Homo sapiens Lipid transferase CIDEB (CIDEB) [Q9UHD4]

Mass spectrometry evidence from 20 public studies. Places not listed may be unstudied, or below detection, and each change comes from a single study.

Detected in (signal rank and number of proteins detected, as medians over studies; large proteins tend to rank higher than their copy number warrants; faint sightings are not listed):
- jejunal enterocytes  #2200 of 6200 (1 study)
- hepatocytes  #2300 of 4800 (4 studies, 2100 to 2800)
- jejunal mucosa  #2700 of 6400 (1 study)
- liver  #3000 of 5300 (9 studies, middle half 2500 to 3300)
- liver spheroids  #4100 of 5900 (1 study)
- HepG2 cells  #5300 of 8900 (2 studies, 4400 to 6200)

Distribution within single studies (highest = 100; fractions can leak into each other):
- hepatocytes 100

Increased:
- human Huh7 hepatoma cells; 10 mM FAC with copper vs untreated: 1.6× (n=4)
- human Ff-I01 iPSCs differentiated into hepatocyte-like cells in 2D culture; day 13 of differentiation vs day 0 iPSCs: 2× (n=3)
- human Ff-I01 iPSCs differentiated into hepatocyte-like cells in 2D culture; day 17 of differentiation vs day 0 iPSCs: 8.8× (n=2)
- human Ff-I01 iPSCs differentiated into hepatocyte-like cells in 2D culture; day 21 of differentiation vs day 0 iPSCs: 8.4× (n=3)

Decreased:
- human HepG2 hepatoma cells; diclofenac plus interleukin-6 vs interleukin-6 alone: 2.9× (n=3)
- human HepG2 hepatoma cells; diclofenac vs DMSO vehicle: 2.5× (n=3)
- formalin-fixed paraffin-embedded liver tissue from patients with hepatocellular carcinoma; lymphocyte-rich hepatocellular carcinoma vs adjacent normal tissue: 2.2× (n=13)
- primary human hepatocytes in culture; diclofenac (6 h) vs untreated: 1.8× (n=3)

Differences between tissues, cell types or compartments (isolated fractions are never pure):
- Homo sapiens; hepatic stellate cells vs hepatocytes: quantified only in Hepatocytes (n=3)
- Homo sapiens; liver sinusoidal endothelial cells vs hepatocytes: quantified only in Hepatocytes (n=3)